Mouse spleen proteome at 8 weeks compared with 4 weeks of age (1 to 209 of 418)

Spleens from C57BL/6J mice of both sexes were compared at 4 and 8 weeks of age by label-free data-independent acquisition mass spectrometry, after saline perfusion. During this period the young mouse spleen continues to produce some red cells while its immune compartments mature.

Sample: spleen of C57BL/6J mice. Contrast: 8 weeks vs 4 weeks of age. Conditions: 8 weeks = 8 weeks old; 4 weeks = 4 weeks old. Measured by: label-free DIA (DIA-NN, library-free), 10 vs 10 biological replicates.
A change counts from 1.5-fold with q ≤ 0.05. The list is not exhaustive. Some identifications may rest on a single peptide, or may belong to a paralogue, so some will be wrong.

Of 7872 proteins compared, 105 were higher and 313 lower in “8 weeks” than in “4 weeks”.

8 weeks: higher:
symbol	accession	description	factor	consistent replicates	q
Dapl1	Q9D757	Death-associated protein-like 1	6.5×	7/7	3e-05
Fnbp1l	Q8K012	Formin-binding protein 1-like	4.4×	5/5	0.002
Sacs	Q9JLC8	Sacsin	4×	5/5	0.004
Ptprd	Q64487	Receptor-type tyrosine-protein phosphatase delta	3.6×	6/6	0.01
Igha	A0A0A6YXW6	Immunoglobulin heavy constant alpha	3.3×	10/10	0.0003
Ighg1	P01869	Ig gamma-1 chain C region, membrane-bound form	2.9×	10/10	0.003
Ftl1	P29391	Ferritin light chain 1	2.9×	10/10	0.0009
Ighg3	A0A1Y7VJN6	Immunoglobulin heavy constant gamma 3	2.6×	9/10	0.007
Ighg2b	P01867	Immunoglobulin heavy constant gamma 2B	2.6×	10/10	0.004
Igkv12-44	A0A140T8M2	Immunoglobulin kappa variable 12-44	2.2×	10/10	7e-05
Amer2	Q8CCJ4	APC membrane recruitment protein 2	2.2×	4/4	0.03
Vsig10	D3YX43	V-set and immunoglobulin domain-containing protein 10	2.2×	8/8	0.008
Nek3	Q9R0A5	Serine/threonine-protein kinase Nek3	2.2×	3/3	0.02
Dennd5b	A2RSQ0	DENN domain-containing protein 5B	2.1×	5/5	0.009
Tab2	Q99K90	TGF-beta-activated kinase 1 and MAP3K7-binding protein 2	2×	10/10	1e-05
Col16a1	Q8BLX7	Collagen alpha-1(XVI) chain	2×	5/5	0.006
Emilin2	Q8K482	EMILIN-2	2×	2/2	0.03
Brsk1	Q5RJI5	Serine/threonine-protein kinase BRSK1	2×	6/7	0.03
Serpina5	P70458	Plasma serine protease inhibitor	1.9×	9/10	0.02
Akr1b7	P21300	Aldo-keto reductase family 1 member B7	1.9×	10/10	2e-06
Igkv4-57	A0A0A6YYE7	Immunoglobulin kappa variable 4-57	1.9×	10/10	0.003
Pzp	Q61838	Pregnancy zone protein	1.9×	10/10	0.004
Cfhr2	A0A668KLU9	Complement factor H-related 2	1.9×	7/8	0.02
Apoa2	P09813	Apolipoprotein A-II	1.9×	8/10	0.01
Orm1	Q60590	Alpha-1-acid glycoprotein 1	1.9×	10/10	0.009
Lat	O54957	Linker for activation of T-cells family member 1	1.9×	9/9	5e-05
Hsd11b1	P50172	11-beta-hydroxysteroid dehydrogenase 1	1.9×	10/10	3e-05
Sgcd	P82347	Delta-sarcoglycan	1.8×	10/10	0.0001
Coch	Q62507	Cochlin	1.8×	10/10	8e-06
Nt5e	Q61503	5'-nucleotidase	1.8×	10/10	6e-05
Fas	P25446	Tumor necrosis factor receptor superfamily member 6	1.8×	8/8	0.02
Mug1	P28665	Murinoglobulin-1	1.8×	10/10	0.02
Serpina3k	P07759	Serine protease inhibitor A3K	1.8×	9/10	0.04
Gsta3	P30115	Glutathione S-transferase A3	1.8×	10/10	8e-05
Ighv4-1	A0A075B5R5	Immunoglobulin heavy variable 4-1	1.8×	9/10	0.03
Fam118b	Q8C569	Protein FAM118B	1.8×	3/3	0.008
Gm14151	A2AQX6	Predicted gene 14147	1.8×	5/5	0.01
Serpina1d	Q00897	Alpha-1-antitrypsin 1-4	1.8×	9/10	0.009
Serpina1b	P22599	Alpha-1-antitrypsin 1-2	1.7×	9/10	0.03
Ighv9-3	A0A0B4J1J5	Immunoglobulin heavy variable V9-3	1.7×	7/8	0.02
Arhgap21	Q6DFV3	Rho GTPase-activating protein 21	1.7×	9/10	0.002
Asap2	Q7SIG6	Arf-GAP with SH3 domain, ANK repeat and PH domain-containing protein 2	1.7×	7/7	0.02
Sorbs2	Q3UTJ2	Sorbin and SH3 domain-containing protein 2	1.7×	10/10	3e-07
Sgce	O70258	Epsilon-sarcoglycan	1.7×	10/10	0.004
Serpina1c	Q00896	Alpha-1-antitrypsin 1-3	1.7×	9/10	0.03
Trac	P01849	T-cell receptor alpha chain constant	1.7×	10/10	0.0009
Ighv7-1	A0A075B5S2	Immunoglobulin heavy variable 7-1	1.6×	10/10	0.01
Igkv6-13	A0A075B5N7	Immunoglobulin kappa variable 6-13	1.6×	8/9	0.01
Mcee	Q9D1I5	Methylmalonyl-CoA epimerase, mitochondrial	1.6×	6/6	0.02
Dtna	Q9D2N4	Dystrobrevin alpha	1.6×	10/10	0.02
F9	P16294	Coagulation factor IX	1.6×	10/10	0.0002
Lmbrd1	Q8K0B2	Lysosomal cobalamin transport escort protein LMBD1	1.6×	8/9	0.003
Igkc	P01837	Immunoglobulin kappa constant	1.6×	9/10	0.005
Mllt6	B1AR10	Myeloid/lymphoid or mixed-lineage leukemia	1.6×	10/10	0.0002
Selenop	P70274	Selenoprotein P	1.6×	6/6	0.009
Gbp5	Q8CFB4	Guanylate-binding protein 5	1.6×	7/10	0.01
Art2b	O35975	T-cell ecto-ADP-ribosyltransferase 2	1.6×	9/10	0.01
Ighv14-2	A0A075B5R7	Immunoglobulin heavy variable 14-2	1.6×	10/10	0.003
Ldb3	Q9JKS4	LIM domain-binding protein 3	1.6×	10/10	0.002
Rnase4	Q9JJH1	Ribonuclease 4	1.6×	9/10	0.01
Pgm5	Q8BZF8	Phosphoglucomutase-like protein 5	1.6×	10/10	0.0003
Tns2	Q8CGB6	Tensin-2	1.6×	10/10	8e-06
Abca9	Q8K449	ATP-binding cassette sub-family A member 9	1.6×	10/10	3e-06
Pfn2	Q9JJV2	Profilin-2	1.6×	10/10	0.001
Hpx	Q91X72	Hemopexin	1.6×	9/10	0.02
Igkv10-95	A0A075B5L0	Immunoglobulin kappa variable 10-95	1.6×	9/10	0.008
Slc25a19	Q9DAM5	Mitochondrial thiamine pyrophosphate carrier	1.6×	8/8	0.008
Gpatch11	Q3UFS4	G patch domain-containing protein 11	1.6×	7/8	0.01
Mustn1	Q99JI1	Musculoskeletal embryonic nuclear protein 1	1.6×	9/10	0.0008
Clu	Q06890	Clusterin	1.6×	10/10	2e-05
Cd209d	Q91ZW8	CD209 antigen-like protein D	1.6×	9/10	0.002
Hdgfl3	Q9JMG7	Hepatoma-derived growth factor-related protein 3	1.6×	10/10	3e-05
Stat4	P42228	Signal transducer and activator of transcription 4	1.6×	10/10	5e-06
Serpine2	Q07235	Glia-derived nexin	1.6×	10/10	7e-06
Sntb1	Q99L88	Beta-1-syntrophin	1.6×	9/10	0.006
Proc	P33587	Vitamin K-dependent protein C	1.6×	10/10	0.04
Cfh	P06909	Complement factor H	1.6×	9/10	0.01
Plpp3	Q99JY8	Phospholipid phosphatase 3	1.6×	9/9	0.005
Itga3	Q62470	Integrin alpha-3	1.6×	10/10	0.001
Sfn	O70456	14-3-3 protein sigma	1.5×	10/10	4e-05
Fth1	P09528	Ferritin heavy chain	1.5×	9/10	0.006
Emp3	O35912	Epithelial membrane protein 3	1.5×	5/5	0.03
Rrad	O88667	GTP-binding protein RAD	1.5×	10/10	4e-05
Hyal1	Q91ZJ9	Hyaluronidase-1	1.5×	5/5	0.03
Snn	P61807	Stannin	1.5×	6/8	0.05
Mob3a	Q8BSU7	MOB kinase activator 3A	1.5×	10/10	0.001
Ly6a	P05533	Lymphocyte antigen 6A-2/6E-1	1.5×	10/10	0.002
Gbp8	Q2V6D6	Guanylate-binding protein 8	1.5×	10/10	0.009
Skap1	Q3UUV5	Src kinase-associated phosphoprotein 1	1.5×	10/10	0.002
Plg	P20918	Plasminogen	1.5×	9/10	0.03
Cd8b	P10300	T-cell surface glycoprotein CD8 beta chain	1.5×	10/10	0.004
Susd2	Q9DBX3	Sushi domain-containing protein 2	1.5×	10/10	4e-06
Impact	O55091	Protein IMPACT	1.5×	10/10	0.0002
P2rx4	Q9JJX6	P2X purinoceptor 4	1.5×	10/10	0.0004
P2ry12	Q9CPV9	P2Y purinoceptor 12	1.5×	8/8	0.003
Cd68	P31996	Macrosialin	1.5×	10/10	6e-05
Ighv1-42	A0A075B5V6	Immunoglobulin heavy variable V1-42	1.5×	9/10	0.006
Ctbs	Q8R242	Di-N-acetylchitobiase	1.5×	9/10	0.002
Mecp2	Q9Z2D6	Methyl-CpG-binding protein 2	1.5×	10/10	5e-05

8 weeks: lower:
gene	accession	protein	factor	consistent replicates	q
Abi2	P62484	Abl interactor 2	7.2×	6/6	0.006
Ces2g	E9PV38	Carboxylic ester hydrolase	4.6×	10/10	0.0003
Mt2	P02798	Metallothionein-2	4.3×	8/8	8e-05
Asns	Q61024	Asparagine synthetase [glutamine-hydrolyzing]	4×	10/10	0.0003
Ctse	P70269	Cathepsin E	4×	10/10	0.001
Rrm2	P11157	Ribonucleoside-diphosphate reductase subunit M2	3.9×	10/10	0.0001
Acsl6	Q91WC3	Long-chain-fatty-acid--CoA ligase 6	3.8×	2/2	0.02
Gata1	P17679	Erythroid transcription factor	3.5×	7/7	0.001
Ahsp	Q9CY02	Alpha-hemoglobin-stabilizing protein	3.4×	9/10	0.004
Cmya5	Q70KF4	Cardiomyopathy-associated protein 5	3.4×	4/4	0.02
Pbk	Q9JJ78	Lymphokine-activated killer T-cell-originated protein kinase	3.3×	10/10	0.0001
Pals1	Q9JLB2	Protein PALS1	3.2×	7/7	0.01
Tfrc	Q62351	Transferrin receptor protein 1	3.2×	10/10	0.001
Cpox	P36552	Oxygen-dependent coproporphyrinogen-III oxidase, mitochondrial	3.2×	10/10	0.001
Tk1	P04184	Thymidine kinase, cytosolic	3.1×	10/10	0.0002
Top2a	Q01320	DNA topoisomerase 2-alpha	3.1×	10/10	0.0001
Slc7a2	P18581	Cationic amino acid transporter 2	3.1×	5/5	0.001
Hmbs	P22907	Porphobilinogen deaminase	3.1×	10/10	0.002
Ube2s	Q921J4	Ubiquitin-conjugating enzyme E2 S	3.1×	9/9	0.001
Tyms	P07607	Thymidylate synthase	3.1×	10/10	0.0006
Ube2c	Q9D1C1	Ubiquitin-conjugating enzyme E2 C	3.1×	10/10	0.0003
Dlgap5	Q8K4R9	Disks large-associated protein 5	3×	9/9	0.0005
Chek1	O35280	Serine/threonine-protein kinase Chk1	3×	5/5	0.0005
Kpna2	P52293	Importin subunit alpha-1	3×	10/10	5e-05
Uhrf1	Q8VDF2	E3 ubiquitin-protein ligase UHRF1	3×	10/10	0.0001
Pigq	Q9QYT7	Phosphatidylinositol N-acetylglucosaminyltransferase subunit Q	2.9×	10/10	0.0003
Steap3	Q8CI59	Metalloreductase STEAP3	2.9×	10/10	0.0005
Rrm1	P07742	Ribonucleoside-diphosphate reductase large subunit	2.9×	10/10	0.0001
Hemgn	Q9ERZ0	Hemogen	2.9×	9/9	0.006
Slc25a21	Q8BZ09	Mitochondrial 2-oxodicarboxylate carrier	2.9×	8/8	0.0004
Incenp	Q9WU62	Inner centromere protein	2.8×	8/8	0.002
Zwilch	Q8R060	Protein zwilch homolog	2.8×	9/9	0.0002
Mki67	E9PVX6	Proliferation marker protein Ki-67	2.8×	10/10	0.0004
Btn1a1	Q62556	Butyrophilin subfamily 1 member A1	2.7×	5/5	0.0007
Tab3	Q571K4	TGF-beta-activated kinase 1 and MAP3K7-binding protein 3	2.7×	3/3	0.02
Dut	Q9CQ43	Deoxyuridine 5'-triphosphate nucleotidohydrolase	2.7×	10/10	0.0002
Tspan33	Q8R3S2	Tetraspanin-33	2.7×	10/10	0.0009
Aurka	P97477	Aurora kinase A	2.7×	4/4	0.003
Cks2	P56390	Cyclin-dependent kinases regulatory subunit 2	2.6×	10/10	5e-05
Kif11	Q6P9P6	Kinesin-like protein KIF11	2.6×	9/9	0.0004
Mgst3	Q9CPU4	Glutathione S-transferase 3, mitochondrial	2.6×	10/10	0.0005
Kct2	Q8K201	Keratinocyte-associated transmembrane protein 2	2.6×	5/5	0.001
Fads2	Q9Z0R9	Acyl-CoA 6-desaturase	2.5×	10/10	3e-05
Wdhd1	P59328	WD repeat and HMG-box DNA-binding protein 1	2.5×	10/10	0.0001
Kif22	Q3V300	Kinesin-like protein KIF22	2.5×	9/9	0.0008
Cdk1	P11440	Cyclin-dependent kinase 1	2.5×	10/10	0.0002
Abcb10	Q9JI39	ATP-binding cassette sub-family B member 10, mitochondrial	2.5×	10/10	0.001
Ncapg2	Q6DFV1	Condensin-2 complex subunit G2	2.5×	10/10	0.0001
Pclaf	Q9CQX4	PCNA-associated factor	2.5×	10/10	4e-05
Cks1b	P61025	Cyclin-dependent kinases regulatory subunit 1	2.5×	9/9	0.002
Racgap1	Q9WVM1	Rac GTPase-activating protein 1	2.4×	6/6	0.003
Fech	P22315	Ferrochelatase, mitochondrial	2.4×	10/10	0.003
Tal1	P22091	T-cell acute lymphocytic leukemia protein 1 homolog	2.4×	5/5	0.004
Urod	P70697	Uroporphyrinogen decarboxylase	2.4×	10/10	0.004
Nusap1	Q9ERH4	Nucleolar and spindle-associated protein 1	2.4×	10/10	0.005
Pklr	P53657	Pyruvate kinase PKLR	2.4×	10/10	0.0008
Rgcc	Q9DBX1	Regulator of cell cycle RGCC	2.4×	7/8	0.01
Sh2d4a	Q9D7V1	SH2 domain-containing protein 4A	2.3×	8/8	0.0006
Alad	P10518	Delta-aminolevulinic acid dehydratase	2.3×	10/10	0.002
Uros	P51163	Uroporphyrinogen-III synthase	2.3×	10/10	0.004
Otud5	Q3U2S4	OTU domain-containing protein 5	2.3×	9/9	0.0002
Dnajc21	E9Q8D0	DnaJ homolog subfamily C member 21	2.3×	2/2	0.005
Spc24	Q9D083	Kinetochore protein Spc24	2.3×	7/7	0.003
Ssna1	Q9JJ94	Microtubule nucleation factor SSNA1	2.3×	10/10	3e-05
Cdca8	Q8BHX3	Borealin	2.2×	7/7	0.002
Kif15	Q6P9L6	Kinesin-like protein KIF15	2.2×	9/9	0.0005
Gins1	Q9CZ15	DNA replication complex GINS protein PSF1	2.2×	8/8	0.002
Ces2c	Q91WG0	Acylcarnitine hydrolase	2.2×	9/9	0.009
Lig1	P37913	DNA ligase 1	2.2×	10/10	0.0001
Pcna	P17918	Proliferating cell nuclear antigen	2.2×	10/10	0.0001
Cdkn2d	Q60773	Cyclin-dependent kinase 4 inhibitor D	2.2×	5/5	0.01
Ifrd2	Q9D8U0	Interferon-related developmental regulator 2	2.2×	10/10	0.001
Dpcd	Q8BPA8	Protein DPCD	2.2×	9/9	0.0002
Myo7b	Q99MZ6	Unconventional myosin-VIIb	2.2×	4/4	0.02
Rad51ap1	Q8C551	RAD51-associated protein 1	2.1×	6/6	0.004
Isg20	Q9JL16	Interferon-stimulated gene 20 kDa protein	2.1×	10/10	0.0003
Nudt19	P11930	Acyl-coenzyme A diphosphatase NUDT19	2.1×	10/10	0.0002
Chaf1a	Q9QWF0	Chromatin assembly factor 1 subunit A	2.1×	9/9	0.0004
Ephb1	Q8CBF3	Ephrin type-B receptor 1	2.1×	9/9	0.007
Kif2c	Q922S8	Kinesin-like protein KIF2C	2.1×	9/9	0.001
Orc1	Q9Z1N2	Origin recognition complex subunit 1	2.1×	4/4	0.003
Chac2	Q9CQG1	Putative glutathione-specific gamma-glutamylcyclotransferase 2	2.1×	9/9	0.0008
Klhdc2	Q4G5Y1	Kelch domain-containing protein 2	2.1×	8/8	8e-05
Tars3	Q8BLY2	Threonine--tRNA ligase 2, cytoplasmic	2.1×	10/10	0.0004
Cenpu	Q8C4M7	Centromere protein U	2.1×	5/5	0.001
Asf1b	Q9DAP7	Histone chaperone ASF1B	2.1×	10/10	0.0006
Mkln1	O89050	Muskelin	2.1×	10/10	4e-05
Ccnd3	P30282	G1/S-specific cyclin-D3	2.1×	5/5	0.002
Mcm2	P97310	DNA replication licensing factor MCM2	2.1×	10/10	0.0001
Pla2g12a	Q9EPR2	Group XIIA secretory phospholipase A2	2×	2/2	0.02
Aldh1a7	O35945	Aldehyde dehydrogenase, cytosolic 1	2×	10/10	0.0005
Mcm4	P49717	DNA replication licensing factor MCM4	2×	10/10	0.0001
Ncaph	Q8C156	Condensin complex subunit 2	2×	10/10	0.0002
Pabpc4	Q6PHQ9	Polyadenylate-binding protein	2×	10/10	0.0002
Fam210b	Q9D8B6	Protein FAM210B, mitochondrial	2×	8/10	0.01
Ulk1	O70405	Serine/threonine-protein kinase ULK1	2×	4/4	0.01
Igf2bp3	Q9CPN8	Insulin-like growth factor 2 mRNA-binding protein 3	2×	8/8	0.0007
Mcm6	P97311	DNA replication licensing factor MCM6	2×	10/10	0.0001
Isca1	Q9D924	Iron-sulfur cluster assembly 1 homolog, mitochondrial	2×	10/10	0.001

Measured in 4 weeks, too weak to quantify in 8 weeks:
symbol	protein id	protein	replicates detected
Cdca3	Q99M54	Cell division cycle-associated protein 3	9/10
Gemin2	Q9CQQ4	Gem-associated protein 2	9/10
Gmnn	O88513	Geminin	9/10
Dhrs13	Q5SS80	Dehydrogenase/reductase SDR family member 13	8/10
Cdkn3	Q810P3	Cyclin-dependent kinase inhibitor 3	8/10
Atp7b	Q64446	Copper-transporting ATPase 2	9/10
Ect2	Q07139	Protein ECT2	8/10
Dtl	Q3TLR7	Denticleless protein homolog	8/10
Cenpf	E9Q3P4	Centromere protein F	8/10
Lmo2	P25801	Rhombotin-2	10/10
Gpsm2	Q8VDU0	G-protein-signaling modulator 2	8/10

Erythroid proteins fall, among them Gata1, Ahsp, transferrin receptor, Hemgn and the heme-synthesis enzymes Hmbs and Cpox. Proliferation proteins such as Top2a, Tk1, Tyms, Rrm2 and Aurkb also decline, consistent with waning red-cell production in the spleen. Several immunoglobulin heavy chains rise; a group of plasma proteins (Serpina5, Pzp, Apoa2, Orm1, F9) also rises modestly, which may reflect differences in residual blood.